# SLC25A10 – Mitochondrial dicarboxylate carrier, Macaca mulatta

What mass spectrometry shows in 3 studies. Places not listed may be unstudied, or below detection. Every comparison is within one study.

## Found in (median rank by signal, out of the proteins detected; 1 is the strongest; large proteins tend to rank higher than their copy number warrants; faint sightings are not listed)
- duodenum; no. 500 of 5900 (1 study)
- ileocecum; no. 520 of 5300 (1 study)
- heart; no. 510 of 3300 (1 study)
- cecum; no. 720 of 6500 (1 study)
- liver; no. 640 of 4900 (1 study)
- kidney; no. 710 of 5900 (1 study)
- thymus; no. 770 of 6800 (1 study)
- adrenal gland; no. 890 of 7100 (1 study)
- stomach; no. 950 of 6600 (1 study)
- pancreas; no. 850 of 5300 (1 study)
- frontal pole; no. 930 of 6000 (1 study)
- supramarginal gyrus; no. 960 of 6200 (1 study)
- primary visual cortex; no. 430 of 1200 (1 study)
- facial skin; no. 760 of 3400 (1 study)
- skeletal muscle; no. 600 of 2000 (1 study)
- spleen; no. 1100 of 6400 (1 study)
- hippocampus; no. 1100 of 5800 (1 study)
- skin of back; no. 1100 of 5300 (1 study)
- superior temporal gyrus; no. 1100 of 6000 (1 study)
- hypothalamus; no. 1200 of 6100 (1 study)
- fallopian tube; no. 1300 of 6400 (1 study)
- uterus; no. 1100 of 4800 (1 study)
- thyroid gland; no. 1200 of 5000 (1 study)
- entorhinal cortex; no. 670 of 1300 (1 study)
- pituitary gland; no. 1600 of 7200 (1 study)
- ovary; no. 1300 of 4400 (1 study)
- carotid artery; no. 1800 of 4500 (1 study)
- femoral artery; no. 1900 of 3500 (1 study)
- femoral vein; no. 1900 of 3300 (1 study)
- aortic arch; no. 2300 of 4800 (1 study)
- lung; no. 3100 of 6200 (1 study)

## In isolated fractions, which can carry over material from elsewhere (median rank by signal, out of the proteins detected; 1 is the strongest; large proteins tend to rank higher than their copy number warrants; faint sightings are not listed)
- prefrontal cortex, heat-stable fraction; no. 190 of 1200 (1 study)